**Caenorhabditis elegans rsd-6 – Tudor domain-containing protein**

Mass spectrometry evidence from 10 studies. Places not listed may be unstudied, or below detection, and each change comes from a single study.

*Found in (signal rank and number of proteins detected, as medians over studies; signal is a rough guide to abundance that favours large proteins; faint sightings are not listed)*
embryo | rank 1100 of 1900 (1 study)
whole animal | rank 2700 of 6000 (1 study)
whole organism | rank 2500 of 4500 (3 studies, 2400 to 2800)
young adult | rank 3200 of 5200 (2 studies, 3100 to 3200)

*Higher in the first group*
insoluble protein aggregates from Caenorhabditis elegans; day 6 vs day 0, wild type: 1.5× (n=3)
whole Caenorhabditis elegans worms; ufd-3 mutant vs wild type: 1.6× (n=3)
whole adult C. elegans worms; day 5 vs day 1 of adulthood, wild type: 1.7× (n=4)

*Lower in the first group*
whole L1 larvae of Caenorhabditis elegans (wild type N2); UV-B (60 mJ/cm2, 6 h) vs mock treatment: 1.8× (n=5)

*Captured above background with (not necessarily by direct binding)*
oligo(dT) pull-downs from young adult vhl-1(ok161) mutant Caenorhabditis elegans worms; UV-crosslinked vs non-crosslinked oligo(dT) capture, vhl-1(ok161) mutant: 14× (n=2)